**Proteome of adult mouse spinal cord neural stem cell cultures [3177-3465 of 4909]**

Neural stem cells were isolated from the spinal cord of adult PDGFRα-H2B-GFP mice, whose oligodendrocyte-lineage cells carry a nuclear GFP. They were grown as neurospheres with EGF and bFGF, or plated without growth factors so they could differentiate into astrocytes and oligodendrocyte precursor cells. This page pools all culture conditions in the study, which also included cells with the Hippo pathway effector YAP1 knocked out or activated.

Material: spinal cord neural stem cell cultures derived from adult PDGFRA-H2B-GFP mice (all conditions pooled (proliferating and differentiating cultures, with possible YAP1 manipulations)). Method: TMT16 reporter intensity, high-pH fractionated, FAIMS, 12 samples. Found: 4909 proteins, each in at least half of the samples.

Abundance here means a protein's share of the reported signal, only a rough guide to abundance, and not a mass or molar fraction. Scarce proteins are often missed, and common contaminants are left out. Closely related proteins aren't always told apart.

- Protein tweety homolog 3 (Ttyh3)	34 ppm
- Copine-1 (Cpne1)	34 ppm
- MPN domain-containing protein (Mpnd)	34 ppm
- Endophilin-B2 (Sh3glb2)	34 ppm
- Beta-centractin (Actr1b)	34 ppm
- Sestrin-3 (Sesn3)	34 ppm
- Kinase D-interacting substrate of 220 kDa (Kidins220)	34 ppm
- Mitochondrial glutamate carrier 1 (Slc25a22)	34 ppm
- Dehydrogenase/reductase SDR family member 13 (Dhrs13)	33 ppm
- AP-3 complex subunit mu-2 (Ap3m2)	33 ppm
- Phospholipase D1 (Pld1)	33 ppm
- U3 small nucleolar RNA-associated protein NOL7 (Nol7)	33 ppm
- Protein arginine N-methyltransferase 7 (Prmt7)	33 ppm
- Pituitary tumor-transforming gene 1 protein-interacting protein (Pttg1ip)	33 ppm
- Glutamate--cysteine ligase catalytic subunit (Gclc)	33 ppm
- Sequestosome-1 (Sqstm1)	33 ppm
- Dymeclin (Dym)	33 ppm
- Sorcin (Sri)	33 ppm
- Vacuolar fusion protein CCZ1 homolog (Ccz1)	33 ppm
- Charged multivesicular body protein 1B2 (Chmp1b2/Chmp1b1)	33 ppm
- Transcription factor SOX-3 (Sox3/Sox15)	33 ppm
- Transcriptional adapter 1 (Tada1)	33 ppm
- Neuroblastoma amplified sequence (Nbas)	33 ppm
- STAM-binding protein (Stambp)	33 ppm
- 1-acyl-sn-glycerol-3-phosphate acyltransferase epsilon (Agpat5)	33 ppm
- Nucleotidyltransferase MB21D2 (Mb21d2)	33 ppm
- Spectrin beta chain (Sptbn2)	33 ppm
- TGF-beta-activated kinase 1 and MAP3K7-binding protein 1 (Tab1)	33 ppm
- Cytotoxic granule associated RNA binding protein TIA1 (Tia1)	33 ppm
- Receptor expression-enhancing protein 2 (Reep2)	33 ppm
- BSD domain-containing protein 1 (Bsdc1)	33 ppm
- Vacuolar protein sorting-associated protein 16 homolog (Vps16)	33 ppm
- Signal recognition particle receptor subunit alpha (Srpra)	33 ppm
- mRNA decay activator protein ZFP36L1 (Zfp36l1)	33 ppm
- Junctional adhesion molecule C (Jam3)	33 ppm
- F-box only protein 2 (Fbxo2)	33 ppm
- ATP-dependent zinc metalloprotease YME1L1 (Yme1l1)	33 ppm
- Coiled-coil-helix-coiled-coil-helix domain-containing protein 2 (Chchd2)	33 ppm
- Glycosyltransferase 8 domain-containing protein 1 (Glt8d1)	33 ppm
- Dimethyladenosine transferase 1, mitochondrial (Tfb1m)	33 ppm
- Tropomodulin-3 (Tmod3)	33 ppm
- Maleylacetoacetate isomerase (Gstz1)	33 ppm
- Gamma-tubulin complex component 3 (Tubgcp3)	33 ppm
- S1 RNA-binding domain-containing protein 1 (Srbd1)	33 ppm
- Disintegrin and metalloproteinase domain-containing protein 17 (Adam17)	33 ppm
- Protein deacetylase HDAC6 (Hdac6)	33 ppm
- Large ribosomal subunit protein uL30m (Mrpl30)	33 ppm
- Pre-mRNA-splicing regulator WTAP (Wtap)	32 ppm
- Cytochrome b-c1 complex subunit 6, mitochondrial (Uqcrh)	32 ppm
- Translocation protein SEC62 (Sec62)	32 ppm
- Palmitoyl thioesterase CPT1C (Cpt1c)	32 ppm
- Serine/threonine-protein phosphatase 2A 56 kDa regulatory subunit gamma isoform (Ppp2r5c)	32 ppm
- Electrogenic aspartate/glutamate antiporter SLC25A13, mitochondrial (Slc25a13)	32 ppm
- Armadillo repeat-containing protein 6 (Armc6)	32 ppm
- DNA repair protein XRCC1 (Xrcc1)	32 ppm
- Protein AATF (Aatf)	32 ppm
- ATP synthase subunit s, mitochondrial (Dmac2l)	32 ppm
- Kelch-like protein 9 (Klhl9)	32 ppm
- Protein phosphatase 1 regulatory subunit 12C (Ppp1r12c)	32 ppm
- DNA/RNA-binding protein KIN17 (Kin)	32 ppm
- Ubiquitin-protein ligase E3C (Ube3c)	32 ppm
- Homeobox-containing protein 1 (Hmbox1)	32 ppm
- Protein SAAL1 (Saal1)	32 ppm
- Coiled-coil domain-containing protein 43 (Ccdc43)	32 ppm
- Solute carrier family 2, facilitated glucose transporter member 1 (Slc2a1)	32 ppm
- Histone deacetylase 3 (Hdac3)	32 ppm
- Histone deacetylase complex subunit SAP30 (Sap30)	32 ppm
- Kinesin family member 13B (Kif13b)	32 ppm
- Active breakpoint cluster region-related protein (Abr)	32 ppm
- Adaptin ear-binding coat-associated protein 1 (Necap1)	32 ppm
- SURP and G-patch domain-containing protein 1 (Sugp1)	32 ppm
- ESF1 homolog (Esf1)	32 ppm
- EKC/KEOPS complex subunit Tp53rkb (Tp53rkb)	32 ppm
- Neurogenic locus notch homolog protein 3 (Notch3)	32 ppm
- Damage-control phosphatase ARMT1 (Armt1)	32 ppm
- Pre-mRNA-splicing factor ATP-dependent RNA helicase DHX16 (Dhx16)	32 ppm
- Protein max (Max)	32 ppm
- Phosphatidylinositol-3,5-bisphosphate 3-phosphatase MTMR2 (Mtmr2)	32 ppm
- Glutamate receptor 2 (Gria2)	32 ppm
- Activator of 90 kDa heat shock protein ATPase homolog 2 (Ahsa2)	32 ppm
- WD repeat-containing protein 19 (Wdr19)	32 ppm
- DNA-binding protein REPIN1 (Repin1)	32 ppm
- Sigma intracellular receptor 2 (Tmem97)	32 ppm
- Telomere-associated protein RIF1 (Rif1)	32 ppm
- Cytoplasmic dynein 2 heavy chain 1 (Dync2h1)	32 ppm
- Protein O-mannosyl-transferase TMTC3 (Tmtc3)	32 ppm
- Metallothionein-3 (Mt3)	32 ppm
- Tripartite motif-containing protein 67 (Trim67)	32 ppm
- Probable U3 small nucleolar RNA-associated protein 11 (Utp11)	32 ppm
- Unconventional myosin-XVI (Myo16)	32 ppm
- Dolichyl-phosphate beta-glucosyltransferase (Alg5)	31 ppm
- Heparan sulfate 2-O-sulfotransferase 1 (Hs2st1)	31 ppm
- Myotubularin-related protein 5 (Sbf1)	31 ppm
- Mediator of RNA polymerase II transcription subunit 14 (Med14)	31 ppm
- ADP-ribosylation factor-like protein 6 (Arl6)	31 ppm
- CCR4-NOT transcription complex subunit 11 (Cnot11)	31 ppm
- DNA repair protein XRCC4 (Xrcc4)	31 ppm
- Telomeric repeat-binding factor 2 (Terf2)	31 ppm
- Large neutral amino acids transporter small subunit 1 (Slc7a5)	31 ppm
- Serine incorporator 5 (Serinc5)	31 ppm
- Peroxisomal biogenesis factor 3 (Pex3)	31 ppm
- Geranylgeranyl transferase type-2 subunit alpha (Rabggta)	31 ppm
- Sec1 family domain-containing protein 2 (Scfd2)	31 ppm
- Protein O-glucosyltransferase 2 (Poglut2)	31 ppm
- Protein fem-1 homolog B (Fem1b)	31 ppm
- RNA binding protein fox-1 homolog 2 (Rbfox2/Rbfox1)	31 ppm
- Membrane protein MLC1 (Mlc1)	31 ppm
- Steryl-sulfatase (Sts)	31 ppm
- Splicing regulatory glutamine/lysine-rich protein 1 (Srek1)	31 ppm
- Interferon-induced, double-stranded RNA-activated protein kinase (Eif2ak2)	31 ppm
- D-glutamate cyclase, mitochondrial (Dglucy)	31 ppm
- Tubulin beta-6 chain (Tubb6)	31 ppm
- Mitochondrial import inner membrane translocase subunit TIM14 (Dnajc19)	31 ppm
- Regulator of G-protein signaling 7 (Rgs7/Rgs6)	31 ppm
- WD repeat-containing protein 13 (Wdr13)	31 ppm
- Epidermal growth factor receptor substrate 15 (Eps15)	30 ppm
- Family with sequence similarity 8, member A1 (Fam8a1)	30 ppm
- Serine hydroxymethyltransferase, cytosolic (Shmt1)	30 ppm
- Pterin-4-alpha-carbinolamine dehydratase 2 (Pcbd2/Pcbd1)	30 ppm
- Negative elongation factor E (Nelfe)	30 ppm
- Protein misato homolog 1 (Msto1)	30 ppm
- N-acetylgalactosamine kinase (Galk2)	30 ppm
- mRNA (2'-O-methyladenosine-N(6)-)-methyltransferase (Pcif1)	30 ppm
- Zinc finger CCCH domain-containing protein 13 (Zc3h13)	30 ppm
- Importin subunit alpha-5 (Kpna1)	30 ppm
- Amidophosphoribosyltransferase (Ppat)	30 ppm
- Retinoblastoma-associated protein (Rb1)	30 ppm
- Zinc finger protein 512B (Zfp512b)	30 ppm
- Dyslexia-associated protein KIAA0319-like protein (Kiaa0319l)	30 ppm
- Phosphoribosyl pyrophosphate synthase-associated protein 1 (Prpsap1)	30 ppm
- EARP and GARP complex-interacting protein 1 (Eipr1)	30 ppm
- Golgin subfamily A member 1 (Golga1)	30 ppm
- Zyxin (Zyx)	30 ppm
- Sulfide:quinone oxidoreductase, mitochondrial (Sqor)	30 ppm
- Golgin subfamily A member 4 (Golga4)	30 ppm
- Lipid droplet-regulating VLDL assembly factor AUP1 (Aup1)	30 ppm
- T-cell immunomodulatory protein (Itfg1)	30 ppm
- Voltage-gated monoatomic cation channel TMEM109 (Tmem109)	30 ppm
- ELMO domain-containing protein 2 (Elmod2)	30 ppm
- Guanine nucleotide-binding protein G(q) subunit alpha (Gnaq)	30 ppm
- Syntaxin-18 (Stx18)	30 ppm
- DNA polymerase delta subunit 3 (Pold3)	30 ppm
- Acid sphingomyelinase-like phosphodiesterase 3b (Smpdl3b)	30 ppm
- Kinetochore-associated protein 1 (Kntc1)	30 ppm
- CGG triplet repeat-binding protein 1 (Cggbp1)	30 ppm
- ATP-sensitive inward rectifier potassium channel 10 (Kcnj10)	30 ppm
- Bifunctional arginine demethylase and lysyl-hydroxylase JMJD6 (Jmjd6)	30 ppm
- Ubiquitin-like protein 5 (Ubl5)	30 ppm
- CDK-activating kinase assembly factor MAT1 (Mnat1)	30 ppm
- Dimethyladenosine transferase (Dimt1)	30 ppm
- Tubulin-specific chaperone C (Tbcc)	30 ppm
- Progranulin (Grn)	30 ppm
- 7-methylguanosine phosphate-specific 5'-nucleotidase (Nt5c3b)	30 ppm
- AHNAK nucleoprotein (Ahnak)	30 ppm
- Cysteine protease ATG4B (Atg4b)	30 ppm
- GDP-fucose protein O-fucosyltransferase 2 (Pofut2)	30 ppm
- GRIP and coiled-coil domain-containing protein 2 (Gcc2)	30 ppm
- SH3 domain-binding protein 5-like (Sh3bp5l)	30 ppm
- Acidic leucine-rich nuclear phosphoprotein 32 family member B (Anp32b)	30 ppm
- Small ribosomal subunit protein uS17m (Mrps17)	30 ppm
- Ragulator complex protein LAMTOR2 (Lamtor2)	30 ppm
- Corrinoid adenosyltransferase MMAB (Mmab)	30 ppm
- GPI-N-acetylgalactosamine transferase PGAP4 (Pgap4)	30 ppm
- Chloride channel CLIC-like protein 1 (Clcc1)	30 ppm
- Sorting nexin-14 (Snx14)	30 ppm
- Zinc finger CCHC domain-containing protein 8 (Zcchc8)	29 ppm
- E3 ubiquitin-protein ligase ZFP91 (Zfp91)	29 ppm
- Trinucleotide repeat-containing gene 18 protein (Tnrc18)	29 ppm
- Ribosyldihydronicotinamide dehydrogenase [quinone] (Nqo2)	29 ppm
- Leucine-rich repeat and calponin homology domain-containing protein 2 (Lrch2)	29 ppm
- Matrix-remodeling-associated protein 7 (Mxra7)	29 ppm
- AT-rich interactive domain-containing protein 2 (Arid2)	29 ppm
- FAST kinase domain-containing protein 5, mitochondrial (Fastkd5)	29 ppm
- Tetratricopeptide repeat protein 19, mitochondrial (Ttc19)	29 ppm
- Ubiquitin recognition factor in ER-associated degradation protein 1 (Ufd1)	29 ppm
- Intraflagellar transport protein 27 homolog (Ift27)	29 ppm
- Striatin (Strn)	29 ppm
- tRNA (32-2'-O)-methyltransferase regulator THADA (Thada)	29 ppm
- Maspardin (Spg21)	29 ppm
- NudC domain-containing protein 3 (Nudcd3)	29 ppm
- LisH domain-containing protein ARMC9 (Armc9)	29 ppm
- Protein disulfide isomerase Creld2 (Creld2)	29 ppm
- Protein FRA10AC1 homolog (Fra10ac1)	29 ppm
- Thioredoxin domain-containing protein 16 (Txndc16)	29 ppm
- LETM1 domain-containing protein 1 (Letmd1)	29 ppm
- Peroxiredoxin-like 2A (Prxl2a)	29 ppm
- H(+)/Cl(-) exchange transporter 6 (Clcn6)	29 ppm
- Trafficking protein particle complex subunit 9 (Trappc9)	29 ppm
- Erbin (Erbin)	29 ppm
- RB1-inducible coiled-coil protein 1 (Rb1cc1)	29 ppm
- Prostaglandin E synthase 2 (Ptges2)	29 ppm
- Activating transcription factor 7-interacting protein 1 (Atf7ip)	29 ppm
- Dehydrogenase/reductase SDR family member 7 (Dhrs7)	29 ppm
- GPN-loop GTPase 1 (Gpn1)	29 ppm
- Protein kinase C iota type (Prkci)	29 ppm
- NFX1-type zinc finger-containing protein 1 (Znfx1)	29 ppm
- H(+)/Cl(-) exchange transporter 7 (Clcn7)	29 ppm
- UAP56-interacting factor (Fyttd1)	29 ppm
- Lysine-specific demethylase 2A (Kdm2a)	29 ppm
- Calcitonin gene-related peptide type 1 receptor (Calcrl)	28 ppm
- 4'-phosphopantetheine phosphatase (Pank4)	28 ppm
- Replication factor C subunit 5 (Rfc5)	28 ppm
- F-box/LRR-repeat protein 20 (Fbxl20)	28 ppm
- unspecific monooxygenase (Cyp2j9)	28 ppm
- Clusterin (Clu)	28 ppm
- [Pyruvate dehydrogenase (acetyl-transferring)] kinase isozyme 3, mitochondrial (Pdk3)	28 ppm
- 3-hydroxyisobutyrate dehydrogenase, mitochondrial (Hibadh)	28 ppm
- SEC14-like protein 1 (Sec14l1)	28 ppm
- Glycerol-3-phosphate acyltransferase 1, mitochondrial (Gpam)	28 ppm
- Eukaryotic elongation factor 2 kinase (Eef2k)	28 ppm
- Toll-interacting protein (Tollip)	28 ppm
- FMR1-interacting protein NUFIP2 (Nufip2)	28 ppm
- Galactosylgalactosylxylosylprotein 3-beta-glucuronosyltransferase 3 (B3gat3)	28 ppm
- Regulator of MON1-CCZ1 complex (Rmc1)	28 ppm
- ATP-dependent Clp protease proteolytic subunit, mitochondrial (Clpp)	28 ppm
- Neuroligin-3 (Nlgn3)	28 ppm
- Vesicle transport through interaction with t-SNAREs homolog 1B (Vti1b)	28 ppm
- Agrin (Agrn)	28 ppm
- DNA-directed RNA polymerases I, II, and III subunit RPABC3 (Polr2h)	28 ppm
- Alpha-galactosidase A (Gla)	28 ppm
- Heat shock 70 kDa protein 1A (Hspa1a/Hspa1b)	28 ppm
- Secretory carrier-associated membrane protein 2 (Scamp2)	28 ppm
- Nuclear respiratory factor 1 (Nrf1)	28 ppm
- Transforming growth factor-beta receptor-associated protein 1 (Tgfbrap1)	28 ppm
- Testis-expressed protein 264 homolog (Tex264)	28 ppm
- Superkiller complex protein 3 (Skic3)	28 ppm
- Breast cancer metastasis-suppressor 1-like protein (Brms1l)	28 ppm
- 2-oxoisovalerate dehydrogenase subunit beta, mitochondrial (Bckdhb)	28 ppm
- UPF0461 protein C5orf24 homolog (Q80X32)	28 ppm
- Tyrosine-protein phosphatase non-receptor type 9 (Ptpn9)	28 ppm
- ADP-ribosylation factor-like protein 6-interacting protein 6 (Arl6ip6)	28 ppm
- Heat shock 70 kDa protein 13 (Hspa13)	28 ppm
- MLV-related proviral Env polyprotein (P10404)	28 ppm
- Intraflagellar transport protein 22 homolog (Ift22)	28 ppm
- Glycerophosphoinositol inositolphosphodiesterase GDPD2 (Gdpd2)	28 ppm
- Protein wntless homolog (Wls)	28 ppm
- Protein FAM114A2 (Fam114a2)	28 ppm
- Brevican core protein (Bcan)	28 ppm
- Histone lysine demethylase PHF8 (Phf8)	28 ppm
- V-type proton ATPase subunit S1 (Atp6ap1)	27 ppm
- Inhibitor of Bruton tyrosine kinase (Ibtk)	27 ppm
- DIS3-like exonuclease 2 (Dis3l2)	27 ppm
- Translocon-associated protein subunit alpha (Ssr1)	27 ppm
- SUZ RNA-binding domain-containing (Szrd1)	27 ppm
- Cationic amino acid transporter 2 (Slc7a2)	27 ppm
- Synaptotagmin-11 (Syt11)	27 ppm
- U3 small nucleolar ribonucleoprotein protein IMP3 (Imp3)	27 ppm
- Uridine-cytidine kinase 2 (Uck2)	27 ppm
- GRB2-associated-binding protein 2 (Gab2)	27 ppm
- Ring finger protein 113A2 (Rnf113a2)	27 ppm
- PHD finger protein 20-like protein 1 (Phf20l1)	27 ppm
- SAM and SH3 domain-containing protein 1 (Sash1)	27 ppm
- Bifunctional polynucleotide phosphatase/kinase (Pnkp)	27 ppm
- DNA polymerase delta subunit 2 (Pold2)	27 ppm
- Glutathione S-transferase theta-3 (Gstt3)	27 ppm
- Methylmalonic aciduria type A homolog, mitochondrial (Mmaa)	27 ppm
- Methyltransferase like 7A1 (Tmt1a)	27 ppm
- Zinc finger protein 428 (Znf428)	27 ppm
- Proliferation marker protein Ki-67 (Mki67)	27 ppm
- 5'-AMP-activated protein kinase catalytic subunit alpha-1 (Prkaa1)	27 ppm
- Laminin subunit gamma-1 (Lamc1)	27 ppm
- 1-phosphatidylinositol 4,5-bisphosphate phosphodiesterase delta-4 (Plcd4)	27 ppm
- Protein-L-isoaspartate O-methyltransferase domain-containing protein 2 (Pcmtd2)	27 ppm
- Reticulophagy regulator 2 (Retreg2)	27 ppm
- U11/U12 small nuclear ribonucleoprotein 48 kDa protein (Snrnp48)	27 ppm
- Dynein axonemal assembly factor 10 (Dnaaf10)	27 ppm
- Neuroguidin (Ngdn)	27 ppm
- DNA-directed RNA polymerase II subunit RPB9 (Polr2i)	27 ppm
- D-dopachrome decarboxylase (Ddt)	27 ppm
- Regulator of microtubule dynamics protein 3 (Rmdn3)	27 ppm
- Actin-binding LIM protein 2 (Ablim2)	27 ppm
- E3 ubiquitin ligase Rnf121 (Rnf121)	27 ppm
- DISP complex protein LRCH3 (Lrch3)	27 ppm
- GTPase NRas (Nras)	27 ppm
- Ufm1-specific protease 2 (Ufsp2)	27 ppm
- Protein C-mannosyl-transferase DPY19L1 (Dpy19l1)	27 ppm
- Neuron-specific calcium-binding protein hippocalcin (Hpca)	27 ppm
- WD repeat-containing protein 26 (Wdr26)	27 ppm
- Cation-dependent mannose-6-phosphate receptor (M6pr)	27 ppm
- Cordon-bleu protein-like 1 (Cobll1)	27 ppm
- RAB11-binding protein RELCH (Relch)	27 ppm
- Polypeptide N-acetylgalactosaminyltransferase 1 (Galnt1)	27 ppm
- Inner nuclear membrane protein Man1 (Lemd3)	26 ppm
- FERM domain-containing protein 4A (Frmd4a)	26 ppm
- Thioredoxin reductase 3 (Txnrd3)	26 ppm
- 3-ketodihydrosphingosine reductase (Kdsr)	26 ppm
- tRNA methyltransferase 10 homolog A (Trmt10a)	26 ppm
- Endothelin receptor type B (Ednrb)	26 ppm
- Nucleolar protein 16 (Nop16)	26 ppm